# KLHL20 – Kelch-like protein 20 in Homo sapiens

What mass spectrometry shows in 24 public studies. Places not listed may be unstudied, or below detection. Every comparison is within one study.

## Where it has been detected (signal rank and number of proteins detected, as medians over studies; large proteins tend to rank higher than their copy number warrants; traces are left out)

* cultured cancer cells  no. 2600 of 8300 (1 study)
* IMR-90 cells  no. 3000 of 7500 (1 study)
* cholangiocytes  no. 4000 of 7500 (1 study)
* lymphoma cell lines  no. 4500 of 9100 (1 study)
* mesenchymal stem cells  no. 3800 of 6300 (1 study)
* iPSC-derived macrophages  no. 4700 of 9100 (1 study)
* MDA-MB-231 cells  no. 4900 of 8000 (2 studies, 3700 to 6200)
* Flp-In 293 cells  no. 5300 of 7700 (1 study)
* endothelial colony forming cells  no. 5600 of 8300 (1 study)
* MEL202 R625G-DEG cells  no. 5500 of 7900 (1 study)
* ARPE-19 cells  no. 5700 of 8300 (1 study)
* HCT116 cells  no. 6100 of 9000 (1 study)
* HEK293 cells  no. 6400 of 9300 (2 studies, 5400 to 7400)

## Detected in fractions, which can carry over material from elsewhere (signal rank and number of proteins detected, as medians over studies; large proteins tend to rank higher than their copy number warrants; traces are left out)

* H1299 cells, nuclear inclusions  no. 880 of 3300 (1 study)

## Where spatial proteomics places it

* cytosol  NCI-H2009 cells

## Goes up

* extracellular vesicles isolated from human amniotic fluid; term vs second trimester gestation: quantified only in Term (n=6)
* human DLD-1 colorectal cancer cells; WEHI-092 (10 µM, 6 h) vs DMSO: 1.6× (n=5)
* human DLD-1 colorectal adenocarcinoma cells; WEHI-092 (6 h) vs DMSO: 1.6× (n=5)
* human HEK293T cells; MLN4924 (2 µM, 24 h) vs DMSO: 2.5× (n=3)
* human HT-1080 fibrosarcoma cells; elesclomol with CuCl2 vs vehicle (DMSO): 1.3× (n=3)
* human KOLF2.1J iPSCs differentiated into neurons in culture; day 7 of neuronal differentiation vs undifferentiated iPSCs: 2.5× (n=5)

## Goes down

* human HCC827 lung adenocarcinoma cells; gefitinib-resistant HCC827/GR vs parental HCC827: 21× (n=3)
* proliferative early-passage human IMR90 lung fibroblasts; DMAG-17 (3 days) vs untreated: 1.5× (n=3)
* human SU-DHL-6 diffuse large B cell lymphoma cells; DOT1L inhibitor plus EZH2 inhibitor vs DMSO: 1.5× (n=4)